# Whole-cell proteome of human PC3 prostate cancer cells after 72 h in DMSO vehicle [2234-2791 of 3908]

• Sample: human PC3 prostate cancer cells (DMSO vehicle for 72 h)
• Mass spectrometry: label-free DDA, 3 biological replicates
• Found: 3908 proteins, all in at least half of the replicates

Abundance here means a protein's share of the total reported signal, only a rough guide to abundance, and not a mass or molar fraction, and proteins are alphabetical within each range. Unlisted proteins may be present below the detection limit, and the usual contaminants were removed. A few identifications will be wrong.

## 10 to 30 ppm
Angio-associated migratory cell protein (AAMP); Phosphatidylserine lipase ABHD16A (ABHD16A); 3-ketoacyl-CoA thiolase, mitochondrial (ACAA2); Short-chain specific acyl-CoA dehydrogenase, mitochondrial (ACADS); Arf-GAP with coiled-coil, ANK repeat and PH domain-containing protein 2 (ACAP2); Acetyl-coenzyme A synthetase, cytoplasmic (ACSS2); Actin-related protein 10 (ACTR10); Aminoacylase-1 (ACY1); Acireductone dioxygenase (ADI1); Proteasomal ubiquitin receptor ADRM1 (ADRM1); Actin filament-associated protein 1 (AFAP1); 1-acyl-sn-glycerol-3-phosphate acyltransferase gamma (AGPAT3); A-kinase anchor protein 1, mitochondrial (AKAP1); A-kinase anchor protein 8-like (AKAP8L); Aldo-keto reductase family 1 member A1 (AKR1A1); Succinate-semialdehyde dehydrogenase, mitochondrial (ALDH5A1); Dolichyl pyrophosphate Glc1Man9GlcNAc2 alpha-1,3-glucosyltransferase (ALG8); AMP deaminase 2 (AMPD2); Anaphase-promoting complex subunit 5 (ANAPC5); Anaphase-promoting complex subunit 7 (ANAPC7); Ankyrin-3 (ANK3); Anthrax toxin receptor 2 (ANTXR2); AP-5 complex subunit mu-1 (AP5M1); Amyloid beta precursor like protein 2 (APLP2); MICOS complex subunit MIC26 (APOO); Amyloid-beta precursor protein (APP); DCC-interacting protein 13-alpha (APPL1); DCC-interacting protein 13-beta (APPL2); RNA helicase aquarius (AQR).
Rho guanine nucleotide exchange factor 2 (ARHGEF2); AT-rich interactive domain-containing protein 1A (ARID1A); E3 ubiquitin-protein ligase ARIH1 (ARIH1); ADP-ribosylation factor-like protein 2 (ARL2); ADP-ribosylation factor-like protein 3 (ARL3); Armadillo repeat-containing protein 6 (ARMC6); Armadillo repeat-containing protein 8 (ARMC8); Acid ceramidase (ASAH1); Arf-GAP with SH3 domain, ANK repeat and PH domain-containing protein 1 (ASAP1); Activating signal cointegrator 1 complex subunit 2 (ASCC2); Outer mitochondrial transmembrane helix translocase (ATAD1); ATP synthase peripheral stalk subunit F6, mitochondrial (ATP5PF); V-type proton ATPase subunit G 1 (ATP6V1G1); Lipid droplet-regulating VLDL assembly factor AUP1 (AUP1); Tyrosine-protein kinase receptor UFO (AXL); Bromodomain adjacent to zinc finger domain protein 1A (BAZ1A); BH3-interacting domain death agonist (BID); Ribosome biogenesis protein BOP1 (BOP1); Serine hydrolase BPHL (BPHL); Lys-63-specific deubiquitinase BRCC36 (BRCC3); Ashwin (C2orf49); Calcium/calmodulin-dependent protein kinase type II subunit delta (CAMK2D); Calmodulin-regulated spectrin-associated protein 2 (CAMSAP2); Caspase-2 (CASP2); Caveolin-1 (CAV1); Core-binding factor subunit beta (CBFB); Coiled-coil and C2 domain-containing protein 1A (CC2D1A); Coiled-coil domain-containing protein 124 (CCDC124); Coiled-coil domain-containing protein 86 (CCDC86).
Cell division cycle protein 23 homolog (CDC23); Cadherin-11 (CDH11); Cyclin-dependent kinase 2 (CDK2); CDK5 regulatory subunit-associated protein 3 (CDK5RAP3); Cyclin-dependent kinase 9 (CDK9); CDKN2A-interacting protein (CDKN2AIP); Phosphatidate cytidylyltransferase 2 (CDS2); Centrosomal protein of 192 kDa (CEP192); Centrosomal protein of 97 kDa (CEP97); Choline/ethanolaminephosphotransferase 1 (CEPT1); Cilia- and flagella-associated protein 20 (CFAP20); CGG triplet repeat-binding protein 1 (CGGBP1); Small ribosomal subunit protein mS37 (CHCHD1); Charged multivesicular body protein 4b (CHMP4B); Chromatin target of PRMT1 protein (CHTOP); Probable cytosolic iron-sulfur protein assembly protein CIAO1 (CIAO1); Citron Rho-interacting kinase (CIT); Creatine kinase U-type, mitochondrial (CKMT1A); Cap-specific mRNA (nucleoside-2'-O-)-methyltransferase 1 (CMTR1); CCR4-NOT transcription complex subunit 10 (CNOT10); CCR4-NOT transcription complex subunit 11 (CNOT11); Coilin (COIL); Collagen alpha-1(XIII) chain (COL13A1); Coatomer subunit gamma-2 (COPG2); COP9 signalosome complex subunit 7a (COPS7A); COP9 signalosome complex subunit 7b (COPS7B); Carnitine O-palmitoyltransferase 2, mitochondrial (CPT2); Adapter molecule crk (CRK); Crooked neck-like protein 1 (CRNKL1).
Tyrosine-protein kinase CSK (CSK); Casein kinase I isoform delta (CSNK1D); Cysteine and glycine-rich protein 2 (CSRP2); C-terminal-binding protein 1 (CTBP1); CTP synthase 2 (CTPS2); Protein CUSTOS (CUSTOS); Homeobox protein cut-like 1 (CUX1); Pre-mRNA-splicing factor CWC22 homolog (CWC22); CWF19-like protein 1 (CWF19L1); CXXC motif containing zinc binding protein (CZIB); Lipoamide acyltransferase component of branched-chain alpha-keto acid dehydrogenase complex, mitochondrial (DBT); DDB1- and CUL4-associated factor 1 (DCAF1); DDB1- and CUL4-associated factor 8 (DCAF8); Dephospho-CoA kinase domain-containing protein (DCAKD); Dynactin subunit 4 (DCTN4); DCN1-like protein 1 (DCUN1D1); DCN1-like protein 5 (DCUN1D5); DDRGK domain-containing protein 1 (DDRGK1); Probable ATP-dependent RNA helicase DDX20 (DDX20); ATP-dependent RNA helicase DDX51 (DDX51); Probable ATP-dependent RNA helicase DDX52 (DDX52); Sphingolipid delta(4)-desaturase DES1 (DEGS1); Delta(24)-sterol reductase (DHCR24); Pre-mRNA-splicing factor ATP-dependent RNA helicase PRP16 (DHX38); Disks large homolog 1 (DLG1); DnaJ homolog subfamily C member 16 (DNAJC16); DnaJ homolog subfamily C member 2 (DNAJC2); 5-hydroxymethyl-dUMP N-hydrolase (DNPH1); Dedicator of cytokinesis protein 4 (DOCK4).
Dedicator of cytokinesis protein 5 (DOCK5); Dedicator of cytokinesis protein 7 (DOCK7); 2-(3-amino-3-carboxypropyl)histidine synthase subunit 2 (DPH2); tRNA-dihydrouridine(47) synthase [NAD(P)(+)]-like (DUS3L); Cytoplasmic dynein 2 heavy chain 1 (DYNC2H1); Enhancer of mRNA-decapping protein 3 (EDC3); Selenocysteine-specific elongation factor (EEFSEC); Elongation factor-like GTPase 1 (EFL1); eIF-2-alpha kinase GCN2 (EIF2AK4); Translation initiation factor eIF2B subunit beta (EIF2B2); Engulfment and cell motility protein 2 (ELMO2); Elongator complex protein 2 (ELP2); Elongator complex protein 3 (ELP3); ER membrane protein complex subunit 4 (EMC4); Ribosomal RNA small subunit methyltransferase NEP1 (EMG1); Echinoderm microtubule-associated protein-like 2 (EML2); Echinoderm microtubule-associated protein-like 4 (EML4); Epidermal growth factor receptor substrate 15 (EPS15); Electron transfer flavoprotein-ubiquinone oxidoreductase, mitochondrial (ETFDH); Exocyst complex component 1 (EXOC1); Exocyst complex component 2 (EXOC2); Exocyst complex component 5 (EXOC5); Exocyst complex component 8 (EXOC8); Exosome complex component CSL4 (EXOSC1); Exosome complex component RRP41 (EXOSC4); Exosome complex component RRP42 (EXOSC7); Protein NOXP20 (FAM114A1); Fanconi anemia group I protein (FANCI); FAST kinase domain-containing protein 5, mitochondrial (FASTKD5).
Filamin-binding LIM protein 1 (FBLIM1); Fibrillin-2 (FBN2); F-box/LRR-repeat protein 18 (FBXL18); Adrenodoxin, mitochondrial (FDX1); Ferrochelatase, mitochondrial (FECH); Four and a half LIM domains protein 2 (FHL2); Mitochondrial fission 1 protein (FIS1); Flotillin-1 (FLOT1); Protein farnesyltransferase/geranylgeranyltransferase type-1 subunit alpha (FNTA); Forkhead box protein K1 (FOXK1); FUN14 domain-containing protein 2 (FUNDC2); UAP56-interacting factor (FYTTD1); Polypeptide N-acetylgalactosaminyltransferase 6 (GALNT6); H/ACA ribonucleoprotein complex subunit 1 (GAR1); Transcriptional repressor p66-alpha (GATAD2A); Glutamate--cysteine ligase catalytic subunit (GCLC); Glutamate--cysteine ligase regulatory subunit (GCLM); Gem-associated protein 2 (GEMIN2); Gem-associated protein 4 (GEMIN4); Ribosome-releasing factor 2, mitochondrial (GFM2); Growth hormone-inducible transmembrane protein (GHITM); ARF GTPase-activating protein GIT2 (GIT2); Beta-galactosidase (GLB1); Golgi apparatus protein 1 (GLG1); Cytokine-like nuclear factor N-PAC (GLYR1); Glia maturation factor beta (GMFB); Nucleolar GTP-binding protein 2 (GNL2); Golgin subfamily A member 3 (GOLGA3); Golgin subfamily A member 4 (GOLGA4).
Golgi integral membrane protein 4 (GOLIM4); Glycerol-3-phosphate dehydrogenase 1-like protein (GPD1L); G-patch domain and KOW motifs-containing protein (GPKOW); Gasdermin-E (GSDME); General transcription factor IIH subunit 2 (GTF2H2); General transcription factor IIH subunit 4 (GTF2H4); General transcription factor 3C polypeptide 1 (GTF3C1); General transcription factor 3C polypeptide 2 (GTF3C2); GTP-binding protein 1 (GTPBP1); GTP-binding protein 4 (GTPBP4); Histone H3-7 (H3-7); Very-long-chain (3R)-3-hydroxyacyl-CoA dehydratase 2 (HACD2); Protein deacetylase HDAC6 (HDAC6); Heme-binding protein 2 (HEBP2); HIG1 domain family member 1A, mitochondrial (HIGD1A); Adenosine 5'-monophosphoramidase HINT2 (HINT2); HLA class I histocompatibility antigen, C alpha chain (HLA-C); Porphobilinogen deaminase (HMBS); Hydroxymethylglutaryl-CoA lyase, mitochondrial (HMGCL); Heat shock 70 kDa protein 13 (HSPA13); Heat shock 70 kDa protein 14 (HSPA14); Protein HTATIP2 (HTATIP2); Isoamyl acetate-hydrolyzing esterase 1 homolog (IAH1); Protein-S-isoprenylcysteine O-methyltransferase (ICMT); Interferon-induced transmembrane protein 3 (IFITM3); Integrator complex subunit 13 (INTS13); Integrator complex subunit 14 (INTS14); Integrator complex subunit 2 (INTS2); Integrator complex subunit 4 (INTS4).
Integrator complex subunit 5 (INTS5); Integrator complex subunit 9 (INTS9); Importin-8 (IPO8); Ras GTPase-activating-like protein IQGAP3 (IQGAP3); Integral membrane protein 2B (ITM2B); Protein IWS1 homolog (IWS1); Transcription factor JunB (JUNB); Calcium-activated potassium channel subunit alpha-1 (KCNMA1); ER lumen protein-retaining receptor 1 (KDELR1); Kelch-like ECH-associated protein 1 (KEAP1); Kinetochore-associated protein 1 (KNTC1); Kynurenine--oxoglutarate transaminase 3 (KYAT3); Ladinin-1 (LAD1); Laminin subunit beta-3 (LAMB3); Ragulator complex protein LAMTOR4 (LAMTOR4); Ragulator complex protein LAMTOR5 (LAMTOR5); LIM and senescent cell antigen-like-containing domain protein 1 (LIMS1); Endoplasmic reticulum junction formation protein lunapark (LNPK); Lipoma-preferred partner (LPP); Leupaxin (LPXN); Lipopolysaccharide-responsive and beige-like anchor protein (LRBA); Volume-regulated anion channel subunit LRRC8E (LRRC8E); Leucine-rich repeat and WD repeat-containing protein 1 (LRWD1); U6 snRNA-associated Sm-like protein LSm1 (LSM1); Protein LSM14 homolog B (LSM14B); U6 snRNA-associated Sm-like protein LSm2 (LSM2); U6 snRNA-associated Sm-like protein LSm6 (LSM6); Leucine zipper protein 1 (LUZP1); Cell growth-regulating nucleolar protein (LYAR).
Lysophospholipase-like protein 1 (LYPLAL1); Dolichyl-diphosphooligosaccharide--protein glycosyltransferase subunit MAGT1 (MAGT1); Alpha-mannosidase 2 (MAN2A1); Microtubule-associated protein 1S (MAP1S); Mitogen-activated protein kinase 14 (MAPK14); Myristoylated alanine-rich C-kinase substrate (MARCKS); Methyl-CpG-binding domain protein 2 (MBD2); Acyl-coenzyme A thioesterase MBLAC2 (MBLAC2); Midasin (MDN1); NADP-dependent malic enzyme (ME1); Mediator of RNA polymerase II transcription subunit 1 (MED1); Mediator of RNA polymerase II transcription subunit 14 (MED14); Mediator of RNA polymerase II transcription subunit 16 (MED16); Mediator of RNA polymerase II transcription subunit 17 (MED17); Mitofusin-1 (MFN1); Monoglyceride lipase (MGLL); Mitochondrial genome maintenance exonuclease 1 (MGME1); Methylated-DNA--protein-cysteine methyltransferase (MGMT); Microsomal glutathione S-transferase 2 (MGST2); [F-actin]-monooxygenase MICAL2 (MICAL2); MICOS complex subunit MIC13 (MICOS13); Melanophilin (MLPH); Multiple myeloma tumor-associated protein 2 (MMTAG2); Protein MON2 homolog (MON2); Helicase MOV-10 (MOV10); rRNA methyltransferase 3, mitochondrial (MRM3); Large ribosomal subunit protein uL10m (MRPL10); Large ribosomal subunit protein uL13m (MRPL13); Large ribosomal subunit protein uL16m (MRPL16).
Large ribosomal subunit protein uL3m (MRPL3); Large ribosomal subunit protein mL38 (MRPL38); Large ribosomal subunit protein mL44 (MRPL44); Large ribosomal subunit protein mL49 (MRPL49); Large ribosomal subunit protein mL50 (MRPL50); Large ribosomal subunit protein mL53 (MRPL53); Large ribosomal subunit protein bL9m (MRPL9); Small ribosomal subunit protein uS10m (MRPS10); Small ribosomal subunit protein uS17m (MRPS17); Small ribosomal subunit protein mS25 (MRPS25); Small ribosomal subunit protein uS5m (MRPS5); Ribosome-recycling factor, mitochondrial (MRRF); NADH-ubiquinone oxidoreductase chain 4 (MT-ND4); Microtubule cross-linking factor 1 (MTCL1); Mevalonate kinase (MVK); Major vault protein (MVP); c-Myc-binding protein (MYCBP); N-alpha-acetyltransferase 10 (NAA10); N-alpha-acetyltransferase 20 (NAA20); NAD kinase 2, mitochondrial (NADK2); Condensin complex subunit 3 (NCAPG); Nuclear receptor coactivator 5 (NCOA5); NADH dehydrogenase [ubiquinone] 1 alpha subcomplex subunit 11 (NDUFA11); NADH dehydrogenase [ubiquinone] 1 alpha subcomplex subunit 12 (NDUFA12); NADH dehydrogenase [ubiquinone] 1 alpha subcomplex assembly factor 4 (NDUFAF4); Protein NEDD1 (NEDD1); Negative elongation factor C/D (NELFCD); Ribosome quality control complex subunit NEMF (NEMF); Sialidase-1 (NEU1).
Na(+)/H(+) exchange regulatory cofactor NHE-RF1 (NHERF1); Magnesium transporter NIPA1 (NIPA1); Nucleolar complex protein 3 homolog (NOC3L); Nucleolar complex protein 4 homolog (NOC4L); Nucleolar protein 11 (NOL11); Nucleolar protein 9 (NOP9); NPC intracellular cholesterol transporter 1 (NPC1); NPC intracellular cholesterol transporter 2 (NPC2); Nuclear protein localization protein 4 homolog (NPLOC4); Neuroplastin (NPTN); COUP transcription factor 1 (NR2F1); Ribosome biogenesis protein NSA2 homolog (NSA2); Cytosolic 5'-nucleotidase 3A (NT5C3A); 5'-nucleotidase domain-containing protein 1 (NT5DC1); Cytosolic Fe-S cluster assembly factor NUBP2 (NUBP2); Nucleoporin p58/p45 (NUP58); Nuclear pore complex protein Nup88 (NUP88); Nucleolar and spindle-associated protein 1 (NUSAP1); 2'-5'-oligoadenylate synthase 3 (OAS3); Inositol polyphosphate 5-phosphatase OCRL (OCRL); Prolyl 3-hydroxylase OGFOD1 (OGFOD1); Origin recognition complex subunit 4 (ORC4); Oxysterol-binding protein-related protein 10 (OSBPL10); OTU domain-containing protein 7B (OTUD7B); Phosphofurin acidic cluster sorting protein 1 (PACS1); Serine/threonine-protein kinase PAK 4 (PAK4); Palladin (PALLD); PALM2-AKAP2 fusion protein (PALM2AKAP2); Protein PALS1 (PALS1).
Protein PALS2 (PALS2); Partitioning defective 3 homolog (PARD3); Choline-phosphate cytidylyltransferase A (PCYT1A); [Pyruvate dehydrogenase [acetyl-transferring]]-phosphatase 1, mitochondrial (PDP1); Peroxisomal biogenesis factor 19 (PEX19); Prefoldin subunit 4 (PFDN4); Glycerol-3-phosphate phosphatase (PGP); Phosphorylated adapter RNA export protein (PHAX); PHD finger protein 6 (PHF6); Pleckstrin homology-like domain family A member 2 (PHLDA2); Phosphatidylinositol 4-kinase type 2-alpha (PI4K2A); Phosphatidylinositol-binding clathrin assembly protein (PICALM); GPI-anchor transamidase (PIGK); PIH1 domain-containing protein 1 (PIH1D1); Phosphatidylinositol 4-phosphate 3-kinase C2 domain-containing subunit alpha (PIK3C2A); Phosphoinositide 3-kinase regulatory subunit 4 (PIK3R4); Peptidyl-prolyl cis-trans isomerase NIMA-interacting 4 (PIN4); Type 1 phosphatidylinositol 4,5-bisphosphate 4-phosphatase (PIP4P1); Plakophilin-3 (PKP3); Tissue-type plasminogen activator (PLAT); Perilipin-2 (PLIN2); Pyridoxal phosphate homeostasis protein (PLPBP); Pogo transposable element with ZNF domain (POGZ); DNA polymerase delta subunit 2 (POLD2); DNA polymerase delta subunit 3 (POLD3); DNA polymerase epsilon catalytic subunit A (POLE); DNA-directed RNA polymerase II subunit RPB3 (POLR2C); DNA-directed RNA polymerases I, II, and III subunit RPABC1 (POLR2E); DNA-directed RNA polymerases I, II, and III subunit RPABC3 (POLR2H).
DNA-directed RNA polymerase III subunit RPC1 (POLR3A); Nuclear envelope pore membrane protein POM 121C (POM121C); Ribonuclease P protein subunit p29 (POP4); Suppressor of SWI4 1 homolog (PPAN); Peptidyl-prolyl cis-trans isomerase H (PPIH); Protein phosphatase 1A (PPM1A); Serine/threonine-protein phosphatase 2A 65 kDa regulatory subunit A beta isoform (PPP2R1B); Calcineurin subunit B type 1 (PPP3R1); Serine/threonine-protein phosphatase 6 regulatory subunit 1 (PPP6R1); Polyglutamine-binding protein 1 (PQBP1); Lysosomal Pro-X carboxypeptidase (PRCP); 5'-AMP-activated protein kinase catalytic subunit alpha-1 (PRKAA1); 5'-AMP-activated protein kinase subunit beta-1 (PRKAB1); Protein kinase C delta type (PRKCD); Protein kinase C iota type (PRKCI); Protein arginine N-methyltransferase 3 (PRMT3); Mitochondrial ribonuclease P catalytic subunit (PRORP); Serine/threonine-protein kinase PRP4 homolog (PRP4K); Proline-rich protein 11 (PRR11); Proteasome assembly chaperone 3 (PSMG3); Polypyrimidine tract-binding protein 3 (PTBP3); Pentatricopeptide repeat-containing protein 1, mitochondrial (PTCD1); Phosphatidylserine synthase 2 (PTDSS2); Prostaglandin reductase 1 (PTGR1); Putative peptidyl-tRNA hydrolase PTRHD1 (PTRHD1); Pumilio homolog 1 (PUM1); Transcriptional activator protein Pur-alpha (PURA); Pseudouridylate synthase 1 homolog (PUS1); Pseudouridylate synthase 7 homolog (PUS7).
Transcriptional regulator QRICH1 (QRICH1); Queuine tRNA-ribosyltransferase catalytic subunit 1 (QTRT1); Queuine tRNA-ribosyltransferase accessory subunit 2 (QTRT2); Ras-related protein Rab-13 (RAB13); Ras-related protein Rab-32 (RAB32); Ras-related protein Rab-4A (RAB4A); Ras-related protein Rab-5B (RAB5B); RAF proto-oncogene serine/threonine-protein kinase (RAF1); Ral GTPase-activating protein subunit beta (RALGAPB); Ras GTPase-activating protein 1 (RASA1); Serine hydrolase RBBP9 (RBBP9); RNA-binding protein 15 (RBM15); Probable RNA-binding protein 19 (RBM19); RNA-binding protein 28 (RBM28); Retinol dehydrogenase 13 (RDH13); Receptor expression-enhancing protein 3 (REEP3); Oligoribonuclease, mitochondrial (REXO2); Replication factor C subunit 3 (RFC3); Man(5)GlcNAc(2)-PP-dolichol translocation protein RFT1 (RFT1); E3 ubiquitin-protein ligase RING1 (RING1); Serine/threonine-protein kinase RIO2 (RIOK2); Receptor-interacting serine/threonine-protein kinase 2 (RIPK2); mRNA cap guanine-N(7) methyltransferase (RNMT); RNA-binding protein with serine-rich domain 1 (RNPS1); Rho-associated protein kinase 2 (ROCK2); RNA polymerase II-associated protein 3 (RPAP3); Ribose-5-phosphate isomerase (RPIA); Large ribosomal subunit protein eL34 (RPL34); Large ribosomal subunit protein uL29 (RPL35).
Regulation of nuclear pre-mRNA domain-containing protein 2 (RPRD2); Ribosomal protein S6 kinase alpha-3 (RPS6KA3); Ribosomal protein S6 kinase alpha-4 (RPS6KA4); Regulatory-associated protein of mTOR (RPTOR); Ras-related GTP-binding protein A (RRAGA); RNA 3'-terminal phosphate cyclase (RTCA); RUN and FYVE domain-containing protein 1 (RUFY1); SAC3 domain-containing protein 1 (SAC3D1); Scaffold attachment factor B1 (SAFB); Histone deacetylase complex subunit SAP130 (SAP130); SAP30-binding protein (SAP30BP); Protein SCAF11 (SCAF11); SR-related and CTD-associated factor 4 (SCAF4); Secretory carrier-associated membrane protein 1 (SCAMP1); Sec1 family domain-containing protein 2 (SCFD2); Retinoid-inducible serine carboxypeptidase (SCPEP1); Stromal cell-derived factor 2-like protein 1 (SDF2L1); Succinate dehydrogenase [ubiquinone] cytochrome b small subunit, mitochondrial (SDHD); Serine dehydratase-like (SDSL); Protein transport protein Sec24A (SEC24A); Selenide, water dikinase 1 (SEPHS1); Septin-6 (SEPTIN6); Septin-8 (SEPTIN8); Splicing factor 3A subunit 2 (SF3A2); Splicing factor 3B subunit 6 (SF3B6); Endophilin-A2 (SH3GL1); SH3 domain-containing kinase-binding protein 1 (SH3KBP1); Signal-induced proliferation-associated 1-like protein 1 (SIPA1L1); Signal-induced proliferation-associated 1-like protein 3 (SIPA1L3).
NAD-dependent protein deacetylase sirtuin-1 (SIRT1); Peroxisomal membrane protein PMP34 (SLC25A17); Mitochondrial carnitine/acylcarnitine carrier protein (SLC25A20); Sulfate transporter (SLC26A2); Long-chain fatty acid transport protein 4 (SLC27A4); Equilibrative nucleoside transporter 1 (SLC29A1); Solute carrier family 2, facilitated glucose transporter member 1 (SLC2A1); Zinc transporter 7 (SLC30A7); Solute carrier family 35 member F2 (SLC35F2); Sodium-coupled neutral amino acid symporter 2 (SLC38A2); Zinc transporter ZIP9 (SLC39A9); Mothers against decapentaplegic homolog 4 (SMAD4); SWI/SNF-related matrix-associated actin-dependent regulator of chromatin subfamily B member 1 (SMARCB1); SWI/SNF complex subunit SMARCC1 (SMARCC1); Survival motor neuron protein (SMN1); Sphingomyelin phosphodiesterase (SMPD1); Sphingomyelin phosphodiesterase 4 (SMPD4); U1 small nuclear ribonucleoprotein C (SNRPC); Small nuclear ribonucleoprotein G (SNRPG); SNW domain-containing protein 1 (SNW1); Sterol O-acyltransferase 1 (SOAT1); Protein SON (SON); Signal peptidase complex subunit 3 (SPCS3); Kunitz-type protease inhibitor 2 (SPINT2); Protein sprouty homolog 4 (SPRY4); SPRY domain-containing protein 7 (SPRYD7); Serine palmitoyltransferase 1 (SPTLC1); Squalene monooxygenase (SQLE); SLIT-ROBO Rho GTPase-activating protein 1 (SRGAP1).
Serine/arginine-rich splicing factor 10 (SRSF10); Double-stranded RNA-binding protein Staufen homolog 2 (STAU2); Serine/threonine-protein kinase 10 (STK10); Serine/threonine-protein kinase 26 (STK26); Striatin-3 (STRN3); E3 ubiquitin-protein ligase CHIP (STUB1); Syntaxin-12 (STX12); Syntaxin-binding protein 1 (STXBP1); SURP and G-patch domain-containing protein 2 (SUGP2); Transcription elongation factor SPT4 (SUPT4H1); Small VCP/p97-interacting protein (SVIP); Switch-associated protein 70 (SWAP70); Synaptojanin-2 (SYNJ2); TATA-binding protein-associated factor 2N (TAF15); Transcription initiation factor TFIID subunit 2 (TAF2); Antigen peptide transporter 2 (TAP2); Tubulin-specific chaperone E (TBCE); Transcription elongation factor A protein 1 (TCEA1); Telomere length regulation protein TEL2 homolog (TELO2); Telomeric repeat-binding factor 2-interacting protein 1 (TERF2IP); Testis-expressed protein 10 (TEX10); Dimethyladenosine transferase 2, mitochondrial (TFB2M); THO complex subunit 6 (THOC6); Mitochondrial import inner membrane translocase subunit Tim23 (TIMM23); Mitochondrial import inner membrane translocase subunit Tim29 (TIMM29); Metalloproteinase inhibitor 1 (TIMP1); Transmembrane protein 11, mitochondrial (TMEM11); Transmembrane protein 126A (TMEM126A); Transmembrane protein 65 (TMEM65).
Transmembrane protein 87A (TMEM87A); Protein O-mannosyl-transferase TMTC3 (TMTC3); Target of EGR1 protein 1 (TOE1); Toll-interacting protein (TOLLIP); Mitochondrial import receptor subunit TOM5 homolog (TOMM5); Torsin-1A (TOR1A); Torsin-1A-interacting protein 1 (TOR1AIP1); Torsin-1A-interacting protein 2 (TOR1AIP2); Quinone oxidoreductase PIG3 (TP53I3); EKC/KEOPS complex subunit TP53RK (TP53RK); Tropomyosin alpha-4 chain (TPM4); Transformer-2 protein homolog beta (TRA2B); Trafficking protein particle complex subunit 3 (TRAPPC3); E3 ubiquitin-protein ligase TRIM47 (TRIM47); Thyroid receptor-interacting protein 6 (TRIP6); CCA tRNA nucleotidyltransferase 1, mitochondrial (TRNT1); Transformation/transcription domain-associated protein (TRRAP); Tumor susceptibility gene 101 protein (TSG101); Gamma-tubulin complex component 4 (TUBGCP4); Gamma-taxilin (TXLNG); Thioredoxin, mitochondrial (TXN2); Peroxisomal leader peptide-processing protease (TYSND1); Ubiquitin-conjugating enzyme E2 A (UBE2A); Ubiquitin-conjugating enzyme E2 E1 (UBE2E1); Ubiquitin-conjugating enzyme E2 H (UBE2H); Ubiquitin-conjugating enzyme E2 T (UBE2T); Ubiquitin-protein ligase E3A (UBE3A); Ubiquitin conjugation factor E4 B (UBE4B); Ubiquilin-2 (UBQLN2).
E3 ubiquitin-protein ligase UBR5 (UBR5); Putative E3 ubiquitin-protein ligase UBR7 (UBR7); UBX domain-containing protein 1 (UBXN1); UBX domain-containing protein 7 (UBXN7); Uridine-cytidine kinase 2 (UCK2); Unhealthy ribosome biogenesis protein 2 homolog (URB2); Ubiquitin carboxyl-terminal hydrolase 24 (USP24); Ubiquitin carboxyl-terminal hydrolase 36 (USP36); Ubiquitin carboxyl-terminal hydrolase 4 (USP4); U3 small nucleolar RNA-associated protein 18 homolog (UTP18); U3 small nucleolar RNA-associated protein 25 homolog (UTP25); UDP-glucuronic acid decarboxylase 1 (UXS1); Protein VAC14 homolog (VAC14); Vesicle-associated membrane protein 3 (VAMP3); Vacuolar protein sorting-associated protein 33A (VPS33A); Syndetin (VPS50); Vacuolar protein sorting-associated protein VTA1 homolog (VTA1); von Willebrand factor A domain-containing protein 8 (VWA8); WASH complex subunit 4 (WASHC4); Ribosome biogenesis protein WDR12 (WDR12); WD repeat-containing protein 43 (WDR43); tRNA (34-2'-O)-methyltransferase regulator WDR6 (WDR6); WD repeat-containing protein 70 (WDR70); Protein Wiz (WIZ); Protein YIPF3 (YIPF3); Threonylcarbamoyl-AMP synthase (YRDC); YTH domain-containing protein 1 (YTHDC1); 3'-5' RNA helicase YTHDC2 (YTHDC2); YTH domain-containing family protein 3 (YTHDF3).
Zinc finger CCCH domain-containing protein 14 (ZC3H14); Zinc finger C3HC-type protein 1 (ZC3HC1); BUB3-interacting and GLEBS motif-containing protein ZNF207 (ZNF207); Zinc finger protein 346 (ZNF346); Protein ZNRD2 (ZNRD2); Zinc finger protein ZPR1 (ZPR1); Outer kinetochore KNL1 complex subunit ZWINT (ZWINT).